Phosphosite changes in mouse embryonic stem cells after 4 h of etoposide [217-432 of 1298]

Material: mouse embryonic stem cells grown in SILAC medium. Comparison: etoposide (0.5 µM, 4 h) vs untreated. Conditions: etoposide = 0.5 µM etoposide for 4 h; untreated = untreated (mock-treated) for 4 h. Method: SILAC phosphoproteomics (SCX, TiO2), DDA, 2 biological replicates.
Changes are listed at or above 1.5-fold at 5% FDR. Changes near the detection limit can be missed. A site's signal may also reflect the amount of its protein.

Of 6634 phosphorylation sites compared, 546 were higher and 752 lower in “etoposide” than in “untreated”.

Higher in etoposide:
symbol	residue	accession	description	fold_change	replicates_agreeing
Zdhhc5	S380	Q8VDZ4	Palmitoyltransferase ZDHHC5	4-fold	2/2
Rhbdf2	S60	Q80WQ6	Inactive rhomboid protein 2	3.9-fold	2/2
H1f10	S2	Q80ZM5	H1 histone family, member X	3.8-fold	2/2
Trrap	S749	Q80YV3	Transformation/transcription domain-associated protein	3.8-fold	2/2
Topbp1	S1380	Q6ZQF0	DNA topoisomerase 2-binding protein 1	3.8-fold	2/2
Zgrf1	S445 and/or S462	Q0VGT4	Protein ZGRF1	3.7-fold	2/2
Gatad2a	S69	Q8CHY6	Transcriptional repressor p66 alpha	3.7-fold	2/2
Rbm7	S136	Q9CQT2	RNA-binding protein 7	3.7-fold	2/2
Chd4	S1202	Q6PDQ2	Chromodomain-helicase-DNA-binding protein 4	3.6-fold	2/2
Sall4	S102	Q8BX22	Sal-like protein 4	3.6-fold	2/2
Arhgap11a	S847	Q80Y19	Rho GTPase-activating protein 11A	3.5-fold	2/2
Srsf6	S23	Q3TWW8	Serine/arginine-rich splicing factor 6	3.5-fold	2/2
Fanca	S532	Q9JL70	Fanconi anemia group A protein homolog	3.5-fold	2/2
Atrx	S111	Q61687	Transcriptional regulator ATRX	3.4-fold	2/2
Zmym4	S1065	A2A791	Zinc finger MYM-type protein 4	3.4-fold	2/2
Trim24	S772	Q64127	Transcription intermediary factor 1-alpha	3.4-fold	2/2
Niban1	S614	Q3UW53	Protein Niban 1	3.4-fold	2/2
Nelfe	S51	P19426	Negative elongation factor E	3.4-fold	2/2
Nhp2	S19	Q9CRB2	H/ACA ribonucleoprotein complex subunit 2	3.3-fold	2/2
U2surp	S485	Q6NV83	U2 snRNP-associated SURP motif-containing protein	3.3-fold	2/2
Rab3a	S190	P63011	Ras-related protein Rab-3A	3.3-fold	2/2
Pold3	S454	Q9EQ28	DNA polymerase delta subunit 3	3.3-fold	2/2
Trip12	S1610	G5E870	E3 ubiquitin-protein ligase TRIP12	3.3-fold	2/2
Nbn	S343	Q9R207	Nibrin	3.3-fold	2/2
Pbrm1	S948	Q8BSQ9	Protein polybromo-1	3.3-fold	2/2
Tcea1	S135	P10711	Transcription elongation factor A protein 1	3.3-fold	2/2
Misp	S364	Q9D279	Mitotic interactor and substrate of PLK1	3.3-fold	2/2
Ilf3	S190	Q9Z1X4	Interleukin enhancer-binding factor 3	3.2-fold	2/2
Ccne1	S385	Q61457	G1/S-specific cyclin-E1	3.2-fold	2/2
Arid1a	S1185	A2BH40	AT-rich interactive domain-containing protein 1A	3.2-fold	2/2
Eif4ebp1	S111	Q60876	Eukaryotic translation initiation factor 4E-binding protein 1	3.2-fold	2/2
Pop1	S584	Q9D4G5	Processing of precursor 1, ribonuclease P/MRP family, (S. cerevisiae)	3.1-fold	2/2
Cenpp	S47	Q9CZ92	Centromere protein P	3.1-fold	2/2
Papd5	S549	F8WI26	Non-canonical poly(A) RNA polymerase PAPD5	3.1-fold	2/2
Gclc	S5	P97494	Glutamate--cysteine ligase catalytic subunit	3.1-fold	2/2
Plekha2	S314	Q9ERS5	Pleckstrin homology domain-containing family A member 2	3.1-fold	2/2
Nup153	S603	E9Q3G8	Nuclear pore complex protein Nup153	3-fold	2/2
Tmem51	S129	Q99LG1	Transmembrane protein 51	3-fold	2/2
Tmem51	Y130	Q99LG1	Transmembrane protein 51	3-fold	2/2
Pcm1	S93	Q9R0L6	Pericentriolar material 1 protein	3-fold	2/2
Srrm2	S1355	Q8BTI8	Serine/arginine repetitive matrix protein 2	3-fold	2/2
Slc2a3	S482	P32037	Solute carrier family 2, facilitated glucose transporter member 3	2.9-fold	2/2
Rffl	S254	Q6ZQM0	E3 ubiquitin-protein ligase rififylin	2.9-fold	2/2
Dicer1	S1464	Q8R418	Endoribonuclease Dicer	2.9-fold	2/2
Rrm1	S780	P07742	Ribonucleoside-diphosphate reductase large subunit	2.9-fold	2/2
Nob1	S362	Q8BW10	RNA-binding protein NOB1	2.9-fold	2/2
Rreb1	S1312	Q3UH06	Ras-responsive element-binding protein 1	2.9-fold	2/2
Abraxas1	S48	Q8BPZ8	BRCA1-A complex subunit Abraxas 1	2.8-fold	2/2
Supt5h	T661	O55201	Transcription elongation factor SPT5	2.8-fold	2/2
Brca1	T1199	P48754	Breast cancer type 1 susceptibility protein homolog	2.8-fold	2/2
Ahdc1	S1180	Q6PAL7	Transcription factor Gibbin	2.8-fold	2/2
Grhl3	S494	Q5FWH3	Grainyhead-like protein 3 homolog	2.8-fold	2/2
Htatsf1	S2	Q8BGC0	17S U2 SnRNP complex component HTATSF1	2.8-fold	2/2
Rnf113a2	T330	Q14B01	Ring finger protein 113A2	2.8-fold	2/2
Gapdh	S331	P16858	Glyceraldehyde-3-phosphate dehydrogenase	2.8-fold	2/2
Mkl1	S316	D3YUG5	MKL/myocardin-like protein 1	2.8-fold	2/2
Capza2	S9	P47754	F-actin-capping protein subunit alpha-2	2.7-fold	2/2
Mllt4	T1217	E9Q852	Afadin	2.7-fold	2/2
Dck	S74	P43346	Deoxycytidine kinase	2.7-fold	2/2
Ube4b	S103	Q9ES00	Ubiquitin conjugation factor E4 B	2.7-fold	2/2
Polr2b	S75	Q8CFI7	DNA-directed RNA polymerase II subunit RPB2	2.7-fold	2/2
Senp1	S57	P59110	Sentrin-specific protease 1	2.7-fold	2/2
Cyb5b	S7	Q9CQX2	Cytochrome b5 type B	2.6-fold	2/2
Hnrnpu	S58	Q8VEK3	Heterogeneous nuclear ribonucleoprotein U	2.6-fold	2/2
Tp53bp1	S992	P70399	TP53-binding protein 1	2.6-fold	2/2
Bop1	S84	P97452	Ribosome biogenesis protein BOP1	2.6-fold	2/2
Arhgef2	S142	Q60875	Rho guanine nucleotide exchange factor 2	2.5-fold	2/2
Rbbp6	S1683	P97868	E3 ubiquitin-protein ligase RBBP6	2.5-fold	2/2
Ptpn14	S620	Q62130	Tyrosine-protein phosphatase non-receptor type 14	2.5-fold	2/2
H1-5	S2	P43276	Histone H1.5	2.5-fold	2/2
Bptf	S1200	E9Q6A7	Bromodomain PHD finger transcription factor	2.5-fold	2/2
Tada2a	S6	Q8CHV6	Transcriptional adapter 2-alpha	2.5-fold	2/2
Kat7	S66	Q5SVQ0	Histone acetyltransferase KAT7	2.5-fold	2/2
Ctdp1	S902	Q7TSG2	RNA polymerase II subunit A C-terminal domain phosphatase	2.5-fold	2/2
Enah	S144	Q03173	Protein enabled homolog	2.5-fold	2/2
Ankrd11	S1777	E9Q4F7	Ankyrin repeat domain-containing protein 11	2.5-fold	2/2
Crip2	S115	Q9DCT8	Cysteine-rich protein 2	2.5-fold	2/2
Nr2c1	S338	Q505F1	Nuclear receptor subfamily 2 group C member 1	2.4-fold	2/2
Prpf31	T455	Q8CCF0	U4/U6 small nuclear ribonucleoprotein Prp31	2.4-fold	2/2
Itgb4	S1787	A2A863	Integrin beta	2.4-fold	2/2
Atg14	S9	Q8CDJ3	Beclin 1-associated autophagy-related key regulator	2.4-fold	2/2
Zc3hc1	S353	Q80YV2	Nuclear-interacting partner of ALK	2.4-fold	2/2
Arvcf	S205	P98203	Splicing regulator ARVCF	2.4-fold	2/2
Iqce	S322	Q6PCQ0	IQ domain-containing protein E	2.4-fold	2/2
Sf3a3	S295	Q9D554	Splicing factor 3A subunit 3	2.4-fold	2/2
Etfa	S140	Q99LC5	Electron transfer flavoprotein subunit alpha, mitochondrial	2.4-fold	2/2
Dmrt1	S323	Q9QZ59	Doublesex- and mab-3-related transcription factor 1	2.3-fold	2/2
Pnn	S66	O35691	Pinin	2.3-fold	2/2
Ncl	S616	P09405	Nucleolin	2.3-fold	2/2
Mapkbp1	S1252	Q6NS57	Mitogen-activated protein kinase-binding protein 1	2.3-fold	2/2
Tp53bp1	T912	P70399	TP53-binding protein 1	2.3-fold	2/2
Fam91a1	S332	Q3UVG3	Protein FAM91A1	2.3-fold	2/2
Wipf1	S330	Q8K1I7	WAS/WASL-interacting protein family member 1	2.3-fold	2/2
Ubl7	S2	Q91W67	Ubiquitin-like protein 7	2.3-fold	2/2
Ptpn14	S593	Q62130	Tyrosine-protein phosphatase non-receptor type 14	2.3-fold	2/2
Cdc42ep3	S89	Q9CQC5	Cdc42 effector protein 3	2.3-fold	2/2
Ppp1r13l	S485	Q5I1X5	RelA-associated inhibitor	2.3-fold	2/2
Nup153	T370	E9Q3G8	Nuclear pore complex protein Nup153	2.3-fold	2/2
Gripap1	S631	Q8VD04	GRIP1-associated protein 1	2.3-fold	2/2
Map3k20	S649	Q9ESL4	Mitogen-activated protein kinase kinase kinase 20	2.3-fold	2/2
Tacc2	S281	Q9JJG0	Transforming acidic coiled-coil-containing protein 2	2.2-fold	2/2
Zfp280b	S221	Q505F4	Zinc finger protein 280B	2.2-fold	2/2
Trim28	S473	Q62318	Transcription intermediary factor 1-beta	2.2-fold	2/2
Nup107	S10	Q8BH74	Nuclear pore complex protein Nup107	2.2-fold	2/2
Epb41l4a	S445	P52963	Band 4.1-like protein 4A	2.2-fold	2/2
Bptf	S1197	E9Q6A7	Bromodomain PHD finger transcription factor	2.2-fold	2/2
Rybp	S127	Q8CCI5	RING1 and YY1-binding protein	2.2-fold	2/2
Sumo2	S28	P61957	Small ubiquitin-related modifier 2	2.2-fold	2/2

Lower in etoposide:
gene	site	accession	protein_name	fold_change	replicates_agreeing
Gtse1	S534	Q8R080	G2 and S phase-expressed protein 1	4.4-fold	2/2
Smndc1	S201	Q8BGT7	Survival of motor neuron-related-splicing factor 30	4.4-fold	2/2
Rrp1b	S697	Q91YK2	Ribosomal RNA processing protein 1 homolog B	4.4-fold	2/2
Lasp1	T104	Q61792	LIM and SH3 domain protein 1	4.3-fold	2/2
Dus3l	T242	Q91XI1	tRNA-dihydrouridine(47) synthase	4.3-fold	2/2
Xpo4	S521	Q9ESJ0	Exportin-4	4.3-fold	2/2
Usp8	S392	Q80U87	Ubiquitin carboxyl-terminal hydrolase	4.3-fold	2/2
Wiz	S1296	O88286	Protein Wiz	4.3-fold	2/2
Mief1	S79	Q8BGV8	Mitochondrial dynamics protein MID51	4.3-fold	2/2
Ddx20	S37	Q9JJY4	Probable ATP-dependent RNA helicase DDX20	4.2-fold	2/2
Aggf1	S7	Q7TN31	Angiogenic factor with G patch and FHA domains 1	4.2-fold	2/2
Nosip	T168	Q9D6T0	Nitric oxide synthase-interacting protein	4.2-fold	2/2
Lrch4	S506	Q921G6	Leucine-rich repeat and calponin homology domain-containing protein 4	4.2-fold	2/2
Plekha7	S533 and/or S542	Q3UIL6	Pleckstrin homology domain-containing family A member 7	4.2-fold	2/2
G3bp1	T268	P97855	Ras GTPase-activating protein-binding protein 1	4.2-fold	2/2
Lmnb1	S392	P14733	Lamin-B1	4.2-fold	2/2
Lmnb1	S394	P14733	Lamin-B1	4.2-fold	2/2
Nifk	T261	Q91VE6	MKI67 FHA domain-interacting nucleolar phosphoprotein	4.2-fold	2/2
Ranbp2	S21	Q9ERU9	E3 SUMO-protein ligase RanBP2	4.2-fold	2/2
Net1	S106	Q9Z206	Neuroepithelial cell-transforming gene 1 protein	4.2-fold	2/2
Ftsj3	S679	Q9DBE9	pre-rRNA 2'-O-ribose RNA methyltransferase FTSJ3	4.1-fold	2/2
Add3	S442	Q9QYB5	Gamma-adducin	4.1-fold	2/2
Sfpq	T679	Q8VIJ6	Splicing factor, proline- and glutamine-rich	4.1-fold	2/2
Flna	T1750	Q8BTM8	Filamin-A	4.1-fold	2/2
1110037F02Rik	T1757	E9PZY8	Protein virilizer homolog	4-fold	2/2
Mybbp1a	S1323	Q7TPV4	Myb-binding protein 1A	4-fold	2/2
Aggf1	S10	Q7TN31	Angiogenic factor with G patch and FHA domains 1	3.9-fold	2/2
Tnks1bp1	T1275	P58871	182 kDa tankyrase-1-binding protein	3.9-fold	2/2
Cdca3	S207	Q99M54	Cell division cycle-associated protein 3	3.9-fold	2/2
Cnot2	S170	Q8C5L3	CCR4-NOT transcription complex subunit 2	3.9-fold	2/2
Tmpo	T238	Q61029-3	Lamina-associated polypeptide 2, isoforms beta/delta/epsilon/gamma	3.9-fold	2/2
Nup214	S513	Q80U93	Nuclear pore complex protein Nup214	3.9-fold	2/2
Poldip3	S133	Q8BG81	Polymerase delta-interacting protein 3	3.9-fold	2/2
Kpna1	T3	Q60960	Importin subunit alpha-5	3.9-fold	2/2
Hif1a	S450	Q61221	Hypoxia-inducible factor 1-alpha	3.8-fold	2/2
Ttc1	S30	Q91Z38	Tetratricopeptide repeat protein 1	3.8-fold	2/2
Ccdc174	S198	Q3U155	Coiled-coil domain-containing protein 174	3.8-fold	2/2
Bltp1	S4124	A2AAE1	Bridge-like lipid transfer protein family member 1	3.8-fold	2/2
N4bp2	S1050	A0A0J9YUP5	NEDD4-binding protein 2-like 2	3.8-fold	2/2
Nsd1	S2438	O88491	Histone-lysine N-methyltransferase	3.8-fold	2/2
Cdca2	S238	Q14B71	Cell division cycle-associated protein 2	3.7-fold	2/2
Arid1b	S1612	E9Q4N7	AT-rich interaction domain 1B	3.7-fold	2/2
Ttk	S820	P35761	Dual specificity protein kinase TTK	3.7-fold	2/2
Ahnak	S42	E9Q616	AHNAK nucleoprotein	3.7-fold	2/2
Tpx2	T369	A2APB8	Targeting protein for Xklp2	3.7-fold	2/2
Prr14	S43	Q7TPN9	Proline-rich protein 14	3.6-fold	2/2
Yif1b	T12	Q9CX30	Protein YIF1B	3.6-fold	2/2
Arid5b	S688	Q8BM75	AT-rich interactive domain-containing protein 5B	3.6-fold	2/2
Dtl	S694	Q3TLR7	Denticleless protein homolog	3.6-fold	2/2
Riok3	S512	Q9DBU3	Serine/threonine-protein kinase RIO3	3.6-fold	2/2
Ahnak	S4879	E9Q616	AHNAK nucleoprotein	3.6-fold	2/2
Sorbs1	S96	Q62417	Sorbin and SH3 domain-containing protein 1	3.6-fold	2/2
Ankle2	S266	Q6P1H6	Ankyrin repeat and LEM domain-containing protein 2	3.6-fold	2/2
Prpf3	S164	Q922U1	U4/U6 small nuclear ribonucleoprotein Prp3	3.6-fold	2/2
Rmi1	S225	Q9D4G9	RecQ-mediated genome instability protein 1	3.5-fold	2/2
Yrdc	S61	Q3U5F4	Threonylcarbamoyl-AMP synthase	3.5-fold	2/2
Arhgap5	S951	P97393	Rho GTPase-activating protein 5	3.5-fold	2/2
Dis3l2	S31	Q8CI75	DIS3-like exonuclease 2	3.5-fold	2/2
Nop53	T177	Q8BK35	Ribosome biogenesis protein NOP53	3.5-fold	2/2
Tmpo	S308	Q61033	Lamina-associated polypeptide 2, isoforms alpha/zeta	3.5-fold	2/2
Nup35	S73	Q8R4R6	Nucleoporin NUP35	3.5-fold	2/2
Ska3	T189	Q8C263	SKA complex subunit 3	3.5-fold	2/2
Srcap	S2941	A0A087WNL7	Snf2-related CREBBP activator protein	3.5-fold	2/2
Sec16a	S311	E9QAT4	Protein transport protein Sec16A	3.5-fold	2/2
Eif4a3	S12	Q91VC3	Eukaryotic initiation factor 4A-III	3.4-fold	2/2
Psip1	T141	Q99JF8	PC4 and SFRS1-interacting protein	3.4-fold	2/2
Orc1	T349	Q9Z1N2	Origin recognition complex subunit 1	3.4-fold	2/2
Spata5	S273	A0A0G2JFY0	Spermatogenesis-associated protein 5	3.4-fold	2/2
Lasp1	T68	Q61792	LIM and SH3 domain protein 1	3.4-fold	2/2
Src	S74	P05480	Proto-oncogene tyrosine-protein kinase Src	3.4-fold	2/2
Spag7	S219	Q7TNE3	Sperm-associated antigen 7	3.4-fold	2/2
Elavl1	S202	P70372	ELAV-like protein 1	3.4-fold	2/2
Nop53	S174	Q8BK35	Ribosome biogenesis protein NOP53	3.4-fold	2/2
Rrp1b	S672	Q91YK2	Ribosomal RNA processing protein 1 homolog B	3.4-fold	2/2
Gorasp2	S418	Q99JX3	Golgi reassembly-stacking protein 2	3.4-fold	2/2
Eif4g1	S230	Q6NZJ6	Eukaryotic translation initiation factor 4 gamma 1	3.3-fold	2/2
Pkn2	S359	Q8BWW9	Serine/threonine-protein kinase N2	3.3-fold	2/2
Bptf	T1971	E9Q6A7	Bromodomain PHD finger transcription factor	3.3-fold	2/2
Dmtn	S383	Q9WV69	Dematin	3.3-fold	2/2
Cdca7	S197	Q9D0M2	Cell division cycle-associated protein 7	3.3-fold	2/2
Tp53bp1	S1115	P70399	TP53-binding protein 1	3.3-fold	2/2
Map1b	T527	P14873	Microtubule-associated protein 1B	3.3-fold	2/2
Orc1	S234	Q9Z1N2	Origin recognition complex subunit 1	3.3-fold	2/2
Slx9	S192	P58468	Ribosome biogenesis protein SLX9 homolog	3.3-fold	2/2
Cdc25a	S18	P48964	M-phase inducer phosphatase 1	3.2-fold	2/2
Atxn2l	S422	Q7TQH0	Ataxin-2-like protein	3.2-fold	2/2
Racgap1	T278	Q9WVM1	Rac GTPase-activating protein 1	3.2-fold	2/2
Lemd3	S112	Q9WU40	Inner nuclear membrane protein Man1	3.2-fold	2/2
Rbm7	S162 and/or S171	Q9CQT2	RNA-binding protein 7	3.2-fold	2/2
Pex19	S146	Q8VCI5	Peroxisomal biogenesis factor 19	3.2-fold	2/2
Atad5	S44	Q4QY64	ATPase family AAA domain-containing protein 5	3.2-fold	2/2
Nucks1	T179	Q80XU3	Nuclear ubiquitous casein and cyclin-dependent kinase substrate 1	3.1-fold	2/2
Mki67	S373	E9PVX6	Proliferation marker protein Ki-67	3.1-fold	2/2
Tcof1	T909	O08784	Treacle protein	3.1-fold	2/2
Uhrf1	S656	Q8VDF2	E3 ubiquitin-protein ligase UHRF1	3.1-fold	2/2
Aak1	T389	Q3UHJ0	AP2-associated protein kinase 1	3.1-fold	2/2
Usp15	S242	Q8R5H1	Ubiquitin carboxyl-terminal hydrolase 15	3.1-fold	2/2
Ncaph	S25	Q8C156	Condensin complex subunit 2	3.1-fold	2/2
Mta1	T382	Q8K4B0	Metastasis-associated protein MTA1	3.1-fold	2/2
Klhdc4	S412	Q921I2	Kelch domain-containing protein 4	3.1-fold	2/2
Mtcl1	S1385	Q3UHU5	Microtubule cross-linking factor 1	3.1-fold	2/2
H1-4	T18	P43274	Histone H1.4	3.1-fold	2/2
Cdca7	S225	Q9D0M2	Cell division cycle-associated protein 7	3.1-fold	2/2
Snx2	S277	Q9CWK8	Sorting nexin-2	3.1-fold	2/2
Utf1	S57	Q6J1H4	Undifferentiated embryonic cell transcription factor 1	3-fold	2/2
Lmna	T19	P48678	Prelamin-A/C	3-fold	2/2
Senp3	S102	Q9EP97	Sentrin-specific protease 3	3-fold	2/2
Cdca2	S165	Q14B71	Cell division cycle-associated protein 2	3-fold	2/2